Uncharacterized protein (LOC100798079) in Glycine max

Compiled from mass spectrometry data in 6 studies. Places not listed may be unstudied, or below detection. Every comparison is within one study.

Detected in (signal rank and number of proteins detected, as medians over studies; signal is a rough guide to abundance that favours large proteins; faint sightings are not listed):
  root | rank 210 of 5500 (1 study)
  radicle | rank 550 of 3100 (1 study)
  leaf | rank 860 of 7200 (1 study)
  alternative protein food | rank 670 of 4300 (1 study)
  tofu | rank 420 of 1300 (1 study)
  seed | rank 1500 of 3500 (1 study)